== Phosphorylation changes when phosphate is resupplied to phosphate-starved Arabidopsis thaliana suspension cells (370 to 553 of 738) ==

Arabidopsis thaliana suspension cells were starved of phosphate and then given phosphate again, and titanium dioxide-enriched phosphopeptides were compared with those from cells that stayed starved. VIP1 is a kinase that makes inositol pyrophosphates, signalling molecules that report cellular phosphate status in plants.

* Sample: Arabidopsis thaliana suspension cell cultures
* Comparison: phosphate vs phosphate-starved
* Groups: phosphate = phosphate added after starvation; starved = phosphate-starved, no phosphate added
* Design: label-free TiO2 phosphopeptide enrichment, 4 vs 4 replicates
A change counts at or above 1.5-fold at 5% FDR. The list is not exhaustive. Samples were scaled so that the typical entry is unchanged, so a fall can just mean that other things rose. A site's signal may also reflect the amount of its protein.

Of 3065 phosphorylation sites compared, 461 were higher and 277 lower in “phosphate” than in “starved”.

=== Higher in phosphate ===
* Pumilio homolog 2 (APUM2 S288) [Q9ZW06]: 7.4-fold, 4/4 agree, q=0.0007
* 5'-3' exoribonuclease 2 (XRN2 S462) [Q9FQ02]: 7.4-fold, 4/4 agree, q=0.007
* E3 ubiquitin-protein ligase At4g11680 (At4g11680 S48 and/or S53) [Q93Z92]: 7.3-fold, 4/4 agree, q=0.02
* Aquaporin PIP2-7 (PIP2-7 S273) [P93004]: 7.3-fold, 4/4 agree, q=0.005
* bZIP transcription factor 29 (BZIP29 S336) [Q8H1F0]: 7.2-fold, 4/4 agree, q=0.01
* Calcium-transporting ATPase 8, plasma membrane-type (ACA8 S19) [Q9LF79]: 7.2-fold, 4/4 agree, q=0.0003
* NagB/RpiA/CoA transferase-like superfamily protein (At5g38640 S70) [AT5G38640]: 7.2-fold, 4/4 agree, q=0.02
* Probable receptor-like protein kinase At5g24010 (At5g24010 S468) [Q9FLW0]: 7.1-fold, 4/4 agree, q=0.02
* CAP-gly domain linker (At3g55060 S63) [AT3G55060]: 7.1-fold, 3/3 agree, q=0.04
* Alkaline/neutral invertase CINV1 (CINV1 S44) [Q9LQF2]: 7-fold, 4/4 agree, q=0.0008
* Cellulose synthase-like protein D2 (CSLD2 S12) [Q9LFL0]: 7-fold, 4/4 agree, q=0.0005
* Ubiquitin-specific protease family C19-related protein (At4g22290 S142 and/or S150) [AT4G22290]: 7-fold, 2/2 agree, q=0.01
* Putative E3 ubiquitin-protein ligase RING1a (RING1A S7 and/or S10) [Q9FKW0]: 7-fold, 3/3 agree, q=0.003
* Probable receptor-like protein kinase At3g17420 (At3g17420 S75 and/or S76) [Q9LRP3]: 7-fold, 4/4 agree, q=0.001
* Regulator of Vps4 activity in the MVB pathway protein (At4g29440 S626) [AT4G29440]: 6.9-fold, 4/4 agree, q=0.003
* Kinesin-like protein KIN-12F (KIN12F T680) [F4JDI6]: 6.9-fold, 4/4 agree, q=0.006
* Alkaline/neutral invertase CINV1 (CINV1 S49) [Q9LQF2]: 6.9-fold, 4/4 agree, q=0.0004
* PH, RCC1 and FYVE domains-containing protein 1 (PRAF1 S792) [Q947D2]: 6.8-fold, 3/3 agree, q=0.01
* SAP domain-containing protein (At4g39680 S432) [AT4G39680]: 6.7-fold, 4/4 agree, q=0.002
* cotton fiber protein (At3g60380 S389) [AT3G60380]: 6.7-fold, 4/4 agree, q=0.005
* IAP-like protein 1 (AT1G17210.1 S787): 6.7-fold, 4/4 agree, q=0.02
* hydroxyproline-rich glycoprotein family protein (At1g72790 S158) [AT1G72790]: 6.7-fold, 4/4 agree, q=0.007
* La-related protein 1A (LARP1A T487) [Q940X9]: 6.7-fold, 4/4 agree, q=0.0007
* Auxilin-related protein 2 (At4g12770 T414) [Q0WQ57]: 6.7-fold, 4/4 agree, q=0.001
* Phosphate transporter PHO1 homolog 5 (PHO1-H5 S63) [Q6R8G5]: 6.6-fold, 4/4 agree, q=0.03
* Regulator of Vps4 activity in the MVB pathway protein (At4g29440 S610) [AT4G29440]: 6.6-fold, 4/4 agree, q=0.01
* GLABROUS1 enhancer-binding protein-like (GEBPL T90) [Q9SB42]: 6.6-fold, 3/3 agree, q=0.02
* Probable serine/threonine protein kinase IRE (IRE S558) [Q9LE81]: 6.6-fold, 2/2 agree, q=0.03
* S-adenosyl-L-methionine-dependent methyltransferases superfamily protein (At1g66680 T26) [AT1G66680]: 6.6-fold, 4/4 agree, q=0.005
* Protein PAT1 homolog (PAT1 S117) [Q0WPK4]: 6.6-fold, 4/4 agree, q=0.04
* signal transducer%2C putative (DUF3550/UPF0682) (At3g03570 S342) [AT3G03570]: 6.5-fold, 2/2 agree, q=0.04
* 5'-3' exoribonuclease 2 (XRN2 S451) [Q9FQ02]: 6.5-fold, 4/4 agree, q=0.0005
* ARM repeat superfamily protein (At1g13160 Y248 and/or S261) [AT1G13160]: 6.5-fold, 4/4 agree, q=0.007
* Enhancer of mRNA-decapping protein 4 (VCS T86) [Q9LTT8]: 6.5-fold, 4/4 agree, q=0.006
* Auxilin-related protein 2 (At4g12770 S151) [Q0WQ57]: 6.5-fold, 4/4 agree, q=0.003
* Auxilin-related protein 2 (At4g12770 S412) [Q0WQ57]: 6.4-fold, 4/4 agree, q=0.002
* Transcription factor VIP1 (VIP1 S115 and/or S118) [Q9MA75]: 6.4-fold, 4/4 agree, q=0.01
* Protein phosphatase 2C 29 (PLL1 S92) [O82302]: 6.4-fold, 4/4 agree, q=0.001
* PH, RCC1 and FYVE domains-containing protein 1 (PRAF1 S798) [Q947D2]: 6.4-fold, 3/3 agree, q=0.006
* Alkaline/neutral invertase CINV1 (CINV1 S39) [Q9LQF2]: 6.4-fold, 4/4 agree, q=0.0006
* bZIP transcription factor 16 (BZIP16 S155) [Q501B2]: 6.3-fold, 4/4 agree, q=0.002
* Preprotein translocase Sec%2C Sec61-beta subunit protein (At5g60460 S49) [AT5G60460]: 6.3-fold, 3/3 agree, q=0.04
* La-related protein 1A (LARP1A T370) [Q940X9]: 6.3-fold, 3/3 agree, q=0.02
* Acyl-CoA-binding domain-containing protein 4 (ACBP4 S501) [Q9MA55]: 6.3-fold, 4/4 agree, q=0.009
* coiled-coil protein (At2g45520 S76 and/or S81) [AT2G45520]: 6.3-fold, 4/4 agree, q=0.007
* Transcription elongation factor (TFIIS) family protein (At4g24200 S362) [AT4G24200]: 6.3-fold, 3/3 agree, q=0.007
* Mitogen-activated protein kinase 16 (MPK16 T180) [Q8W4J2]: 6.3-fold, 4/4 agree, q=0.03
* early endosome antigen (At2g32240 S1274) [AT2G32240]: 6.2-fold, 4/4 agree, q=0.0007
* La-related protein 1A (LARP1A S493) [Q940X9]: 6.2-fold, 4/4 agree, q=0.0005
* Protein phosphatase 2C 29 (PLL1 S91) [O82302]: 6.2-fold, 4/4 agree, q=0.0009
* AT-rich interactive domain-containing protein 3 (ARID3 S219) [Q940Y3]: 6.1-fold, 2/2 agree, q=0.04
* Protein OBERON 2 (OBE2 T3) [Q9LUB7]: 6-fold, 4/4 agree, q=0.03
* Auxilin-related protein 2 (At4g12770 S416) [Q0WQ57]: 6-fold, 4/4 agree, q=0.003
* Receptor protein kinase TMK1 (TMK1 S516) [P43298]: 6-fold, 4/4 agree, q=0.001
* Transcription initiation factor TFIID subunit 6 (TAF6 S429) [Q9MAU3]: 5.9-fold, 3/3 agree, q=0.03
* Probable alkaline/neutral invertase B (INVB S55) [Q9SW48]: 5.9-fold, 4/4 agree, q=0.001
* At4g28230 (At4g28230 S220) [AT4G28230]: 5.9-fold, 3/3 agree, q=0.02
* Probable alkaline/neutral invertase B (INVB T60) [Q9SW48]: 5.9-fold, 3/3 agree, q=0.007
* Probable protein arginine N-methyltransferase 3 (PRMT3 S14 and/or S22) [Q0WVD6]: 5.9-fold, 4/4 agree, q=0.04
* Protein phosphatase 2C 29 (PLL1 S89) [O82302]: 5.9-fold, 4/4 agree, q=0.001
* DNAJ heat shock N-terminal domain-containing protein (At4g39150 T331) [AT4G39150]: 5.8-fold, 2/2 agree, q=0.03
* Cellulose synthase-like protein D2 (CSLD2 S15 and/or S18) [Q9LFL0]: 5.8-fold, 4/4 agree, q=0.0003
* Protein phosphatase 2C 29 (PLL1 S189) [O82302]: 5.8-fold, 3/3 agree, q=0.03
* DNA polymerase alpha 2 (AT1G67630.1 T147): 5.8-fold, 2/2 agree, q=0.03
* CBS domain-containing protein CBSCBSPB3 (CBSCBSPB3 S37) [Q9LF97]: 5.8-fold, 4/4 agree, q=0.01
* Protein THALLO (THAL S359) [Q8L3P4]: 5.7-fold, 3/3 agree, q=0.007
* Polyadenylate-binding protein-interacting protein 7 (CID7 T64) [O64843]: 5.7-fold, 2/2 agree, q=0.03
* Phosphatidylinositol 4-kinase gamma 7 (PI4KG7 S120 and/or S125) [Q9SI52]: 5.7-fold, 2/2 agree, q=0.02
* transcriptional regulator family protein (At1g29220 S82) [AT1G29220]: 5.6-fold, 4/4 agree, q=0.02
* Probable alkaline/neutral invertase B (INVB S50) [Q9SW48]: 5.6-fold, 4/4 agree, q=0.002
* RAF-like serine/threonine-protein kinase 24 (RAF24 S163 and/or S166 and/or S167) [O64768]: 5.6-fold, 2/2 agree, q=0.02
* Transcription initiation factor TFIID subunit 6 (TAF6 S434) [Q9MAU3]: 5.5-fold, 3/3 agree, q=0.02
* Auxilin-related protein 2 (At4g12770 S409) [Q0WQ57]: 5.5-fold, 4/4 agree, q=0.006
* RAF-like serine/threonine-protein kinase 20 (RAF20 T1125 and/or S1128) [Q9SAJ2]: 5.5-fold, 3/3 agree, q=0.03
* Nucleolin 1 (NUCL1 S411) [Q9FVQ1]: 5.4-fold, 4/4 agree, q=0.001
* Acyl-CoA-binding domain-containing protein 4 (ACBP4 S503) [Q9MA55]: 5.4-fold, 4/4 agree, q=0.02
* Transcription initiation factor TFIID subunit 6 (TAF6 S426) [Q9MAU3]: 5.4-fold, 3/3 agree, q=0.02
* Protein PECTIC ARABINOGALACTAN SYNTHESIS-RELATED (PAGR S8 and/or S9) [Q9LIN9]: 5.4-fold, 4/4 agree, q=0.008
* Mitogen-activated protein kinase 9 (MPK9 T185) [Q9LV37]: 5.3-fold, 3/3 agree, q=0.04
* ankyrin repeat protein (At1g73350 S97) [AT1G73350]: 5.3-fold, 4/4 agree, q=0.02
* Coatomer subunit delta (At5g05010 S180) [Q93Y22]: 5.2-fold, 4/4 agree, q=0.02
* SAP domain-containing protein (At4g39680 S415) [AT4G39680]: 5.1-fold, 4/4 agree, q=0.02
* 6-phosphofructo-2-kinase/fructose-2,6-bisphosphatase (FKFBP S306) [Q9MB58]: 5-fold, 4/4 agree, q=0.03
* LOW protein: zinc finger CCCH domain protein (AT5G53440.2 S821): 5-fold, 4/4 agree, q=0.02
* Probable receptor-like protein kinase At5g24010 (At5g24010 T449) [Q9FLW0]: 5-fold, 3/3 agree, q=0.02
* Kinesin-like protein KIN-5D (KIN5D T19) [Q9LZU5]: 4.9-fold, 4/4 agree, q=0.02
* Alkaline/neutral invertase CINV1 (CINV1 T70) [Q9LQF2]: 4.9-fold, 4/4 agree, q=0.0008
* Prefoldin chaperone subunit family protein (At5g27330 S36 and/or S39 and/or S40) [AT5G27330]: 4.9-fold, 4/4 agree, q=0.006
* S-adenosyl-L-methionine-dependent methyltransferases superfamily protein (At1g66680 S35) [AT1G66680]: 4.9-fold, 4/4 agree, q=0.01
* Nucleolin 1 (NUCL1 S413) [Q9FVQ1]: 4.8-fold, 4/4 agree, q=0.002
* Serine/threonine-protein kinase PBL36 (PBL36 S452 and/or S460) [F4J0D2]: 4.8-fold, 4/4 agree, q=0.03
* Alkaline/neutral invertase CINV1 (CINV1 S73) [Q9LQF2]: 4.8-fold, 4/4 agree, q=0.0008

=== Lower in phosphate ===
* Small ribosomal subunit protein eS6z (RPS6A S237) [O48549]: 3.6-fold, 4/4 agree, q=0.02
* Trihelix transcription factor GT-3b (GT-3B S155) [O80450]: 3.6-fold, 4/4 agree, q=0.006
* Protein LEO1 homolog (VIP4 S126 and/or S128) [Q9FNQ0]: 3.6-fold, 2/2 agree, q=0.04
* Hyperosmolality-gated Ca2+ permeable channel 1.2 (OSCA1.2 T750) [Q5XEZ5]: 3.6-fold, 4/4 agree, q=0.02
* Peptidyl-prolyl cis-trans isomerase CYP95 (CYP95 S696) [Q8RWY7]: 3.6-fold, 4/4 agree, q=0.01
* cyclin-like protein (At1g70620 S527 and/or S529) [AT1G70620]: 3.6-fold, 3/3 agree, q=0.02
* Exocyst complex component SEC5A (SEC5A T205) [Q8S3U9]: 3.6-fold, 4/4 agree, q=0.003
* Trihelix transcription factor GT-3b (GT-3B S156) [O80450]: 3.5-fold, 4/4 agree, q=0.005
* Serine/arginine-rich splicing factor SC35 (SC35 Y300) [Q9FMG4]: 3.5-fold, 3/3 agree, q=0.01
* Leucine-rich repeat protein kinase family protein (At1g25320 S377) [AT1G25320]: 3.5-fold, 2/2 agree, q=0.05
* Phospholipase D zeta 2 (PLPZETA2 S629) [Q9M9W8]: 3.5-fold, 4/4 agree, q=0.03
* zinc finger CCCH domain protein (At2g30530 S131) [AT2G30530]: 3.5-fold, 2/2 agree, q=0.03
* Protein XAP5 CIRCADIAN TIMEKEEPER (XCT S132) [Q8H110]: 3.5-fold, 4/4 agree, q=0.01
* Protein CROWDED NUCLEI 3 (CRWN3 S808) [Q9CA42]: 3.5-fold, 4/4 agree, q=0.009
* Lysine-specific demethylase REF6 (REF6 S1025) [Q9STM3]: 3.4-fold, 4/4 agree, q=0.04
* Protein CROWDED NUCLEI 3 (CRWN3 S818) [Q9CA42]: 3.4-fold, 4/4 agree, q=0.005
* Sterile alpha motif (SAM) domain-containing protein (At3g48800 S173 and/or S175) [AT3G48800]: 3.4-fold, 3/3 agree, q=0.01
* Exocyst complex component SEC5A (SEC5A S210) [Q8S3U9]: 3.4-fold, 4/4 agree, q=0.005
* plant/protein (At5g64160 S28) [AT5G64160]: 3.4-fold, 3/3 agree, q=0.03
* Peptidyl-prolyl cis-trans isomerase CYP95 (CYP95 S548) [Q8RWY7]: 3.4-fold, 2/2 agree, q=0.04
* hypothetical protein (AT5G50350.1 T384 and/or S388): 3.3-fold, 4/4 agree, q=0.003
* Protein kinase superfamily protein (At3g25840 S170) [AT3G25840]: 3.3-fold, 2/2 agree, q=0.03
* organic solute transporter ostalpha protein (DUF300) (At5g26740 S365) [AT5G26740]: 3.3-fold, 3/3 agree, q=0.04
* kinase superfamily with octicosapeptide/Phox/Bem1p domain-containing protein (At5g57610 Y228 and/or S240) [AT5G57610]: 3.3-fold, 4/4 agree, q=0.02
* AT-hook motif nuclear-localized protein 15 (AHL15 S55 and/or S57) [Q9M2S3]: 3.3-fold, 2/2 agree, q=0.03
* Serine/arginine-rich splicing factor SC35 (SC35 S263) [Q9FMG4]: 3.2-fold, 3/3 agree, q=0.006
* Probable inactive DNA (cytosine-5)-methyltransferase DRM3 (DRM3 S168 and/or S171) [Q8H1E8]: 3.2-fold, 4/4 agree, q=0.008
* Tobamovirus multiplication protein 2A (TOM2A T190) [Q9C5W7]: 3.2-fold, 4/4 agree, q=0.01
* NSP (nuclear shuttle protein)-interacting GTPase (At4g13350 S159) [AT4G13350]: 3.2-fold, 4/4 agree, q=0.005
* CASP-like protein 4A2 (At5g62820 S43) [Q501G6]: 3.2-fold, 4/4 agree, q=0.009
* Exocyst complex component SEC5A (SEC5A S208) [Q8S3U9]: 3.2-fold, 3/3 agree, q=0.01
* pre-mRNA-splicing factor (At3g49601 S344) [AT3G49601]: 3.2-fold, 4/4 agree, q=0.01
* Probable sucrose-phosphate synthase 2 (SPS2 S127 and/or S131) [Q9FY54]: 3.1-fold, 4/4 agree, q=0.01
* Peptidyl-prolyl cis-trans isomerase CYP95 (CYP95 S555) [Q8RWY7]: 3.1-fold, 2/2 agree, q=0.05
* Potassium transporter 7 (POT7 S713) [Q9FY75]: 3.1-fold, 4/4 agree, q=0.03
* DNA ligase (At4g08310 S103) [AT4G08310]: 3.1-fold, 2/2 agree, q=0.04
* Transcription initiation factor IIF subunit alpha (RAP74 S357 and/or S365) [Q9SU25]: 3.1-fold, 4/4 agree, q=0.009
* DUF724 domain-containing protein 7 (DUF7 S296) [Q8H0V4]: 3.1-fold, 2/2 agree, q=0.04
* Serine/arginine-rich splicing factor SC35 (SC35 S269) [Q9FMG4]: 3.1-fold, 3/3 agree, q=0.007
* Vesicle-associated protein 1-2 (PVA12 Y124) [Q9SHC8]: 3.1-fold, 4/4 agree, q=0.02
* phox (PX) domain-containing protein (AT1G15240.5 S566 and/or S569): 3.1-fold, 4/4 agree, q=0.03
* Serine/arginine-rich splicing factor RS2Z33 (RS2Z33 S256) [Q8VYA5]: 3.1-fold, 2/2 agree, q=0.04
* Membrane fusion protein Use1 (At3g55600 S104) [AT3G55600]: 3-fold, 4/4 agree, q=0.006
* Sucrose-phosphate synthase 1 (SPS1 S155) [Q94BT0]: 3-fold, 4/4 agree, q=0.02
* Serine/arginine-rich splicing factor RS41 (RS41 S274) [P92966]: 3-fold, 4/4 agree, q=0.03
* Putative transcription elongation factor SPT5 homolog 1 (At4g08350 S59) [Q9STN3]: 3-fold, 4/4 agree, q=0.04
* CASP-like protein 4A2 (At5g62820 S47) [Q501G6]: 3-fold, 4/4 agree, q=0.04
* FAM10 family protein At4g22670 (At4g22670 S63) [Q93YR3]: 2.9-fold, 4/4 agree, q=0.005
* Calcium-binding EF hand family protein (At1g20760 T767) [AT1G20760]: 2.9-fold, 4/4 agree, q=0.03
* Transcription initiation factor TFIID subunit 8 (TAF8 S248) [Q9SYZ9]: 2.9-fold, 4/4 agree, q=0.006
* SH3 domain-containing protein (At2g07360 Y1123) [AT2G07360]: 2.9-fold, 3/3 agree, q=0.04
* SH3 domain-containing protein (At2g07360 S1133) [AT2G07360]: 2.9-fold, 3/3 agree, q=0.04
* Regulator of nonsense transcripts 1 homolog (UPF1 S75) [Q9FJR0]: 2.9-fold, 4/4 agree, q=0.03
* DNA-directed RNA polymerase II subunit RPB1 (NRPB1 S1740) [P18616]: 2.9-fold, 4/4 agree, q=0.03
* pre-mRNA-splicing factor (At3g49601 S341) [AT3G49601]: 2.9-fold, 4/4 agree, q=0.02
* ARM repeat superfamily protein (At5g15680 S1462) [AT5G15680]: 2.9-fold, 3/3 agree, q=0.04
* auxin canalization protein (DUF828) (At4g14740 S102 and/or S108) [AT4G14740]: 2.9-fold, 3/3 agree, q=0.03
* type-1 restriction enzyme mjaxp r protein (DUF668) (At5g04550 S239) [AT5G04550]: 2.8-fold, 4/4 agree, q=0.03
* MAPK kinase substrate protein At1g80180 (At1g80180 S98 and/or S105) [Q9SSC1]: 2.8-fold, 4/4 agree, q=0.02
* NSP (nuclear shuttle protein)-interacting GTPase (At4g13350 S158) [AT4G13350]: 2.8-fold, 4/4 agree, q=0.02
* Type IV inositol polyphosphate 5-phosphatase 3 (IP5P3 S210 and/or S214) [Q8H0Z6]: 2.8-fold, 4/4 agree, q=0.01
* Protein IQ-DOMAIN 32 (IQD32 T70) [Q9FXI5]: 2.8-fold, 4/4 agree, q=0.006
* Sucrose-phosphate synthase 1 (SPS1 S152) [Q94BT0]: 2.8-fold, 4/4 agree, q=0.04
* splicing factor PWI domain-containing protein (At2g29210 S312 and/or S314) [AT2G29210]: 2.8-fold, 3/3 agree, q=0.03
* Monosaccharide-sensing protein 2 (MSSP2 S361) [Q8LPQ8]: 2.7-fold, 4/4 agree, q=0.05
* Uncharacterized protein At1g15400 (At1g15400 S100 and/or S107) [Q9XI29]: 2.7-fold, 4/4 agree, q=0.01
* Peptidyl-prolyl cis-trans isomerase CYP95 (CYP95 S742) [Q8RWY7]: 2.7-fold, 4/4 agree, q=0.05
* Ceramide synthase 1 LOH3 (LOH3 S298 and/or S300) [Q6NQI8]: 2.7-fold, 4/4 agree, q=0.02
* ATP-dependent helicase BRM (BRM Y1629 and/or S1633) [Q6EVK6]: 2.7-fold, 4/4 agree, q=0.03
* transmembrane protein (AT1G45688.2 S35): 2.7-fold, 3/3 agree, q=0.05
* SNF1-related protein kinase regulatory subunit beta-1 (KINB1 S53) [Q84VQ1]: 2.7-fold, 4/4 agree, q=0.03
* DNA-directed RNA polymerase II subunit RPB1 (NRPB1 S1734) [P18616]: 2.7-fold, 4/4 agree, q=0.01
* Octicosapeptide/Phox/Bem1p family protein (At5g09620 Y6) [AT5G09620]: 2.7-fold, 4/4 agree, q=0.008
* Large ribosomal subunit protein uL10x (RPP0C S308) [P57691]: 2.6-fold, 4/4 agree, q=0.02
* SNF1-related protein kinase regulatory subunit beta-2 (KINB2 S32) [Q9SCY5]: 2.6-fold, 4/4 agree, q=0.04
* SNF1-related protein kinase regulatory subunit beta-2 (KINB2 S53) [Q9SCY5]: 2.6-fold, 4/4 agree, q=0.04
* PTI1-like tyrosine-protein kinase 2 (PTI12 S14 and/or S17) [O49339]: 2.6-fold, 4/4 agree, q=0.02
* Protein CROWDED NUCLEI 1 (CRWN1 S851) [F4HRT5]: 2.6-fold, 4/4 agree, q=0.02
* High mobility group B protein 1 (HMGB1 S137) [O49595]: 2.6-fold, 4/4 agree, q=0.05
* Ubiquitin carboxyl-terminal hydrolase family protein (At1g71850 T388) [AT1G71850]: 2.5-fold, 4/4 agree, q=0.04
* Protein kinase superfamily protein (AT1G67580.2 S189): 2.5-fold, 4/4 agree, q=0.03
* Probable alpha,alpha-trehalose-phosphate synthase [UDP-forming] 7 (TPS7 S54) [Q9LMI0]: 2.5-fold, 4/4 agree, q=0.05
* Monosaccharide-sensing protein 2 (MSSP2 Y353) [Q8LPQ8]: 2.5-fold, 4/4 agree, q=0.03
* Protein MAIN-LIKE 2 (At2g04865 S629 and/or S632) [F4IFD0]: 2.5-fold, 4/4 agree, q=0.03
* Nitrate regulatory gene2 protein (NRG2 S140) [Q93YU8]: 2.5-fold, 4/4 agree, q=0.03
* Membrane fusion protein Use1 (At3g55600 S107) [AT3G55600]: 2.5-fold, 4/4 agree, q=0.03
* SNF1-related protein kinase regulatory subunit beta-1 (KINB1 S42) [Q84VQ1]: 2.4-fold, 4/4 agree, q=0.04
* transmembrane protein (Protein of unknown function DUF2359%2C transmembrane) (AT1G70770.2 S112): 2.4-fold, 4/4 agree, q=0.02
* AT-hook motif nuclear-localized protein 13 (AHL13 T355) [Q940I0]: 2.4-fold, 4/4 agree, q=0.04
* Nascent polypeptide-associated complex subunit alpha-like protein 3 (At5g13850 S36) [Q6ICZ8]: 2.4-fold, 4/4 agree, q=0.02
* Reticulon-like protein B4 (RTNLB4 S31) [Q9FFS0]: 2.4-fold, 4/4 agree, q=0.01
* Serine/arginine-rich splicing factor RS41 (RS41 S272) [P92966]: 2.4-fold, 4/4 agree, q=0.02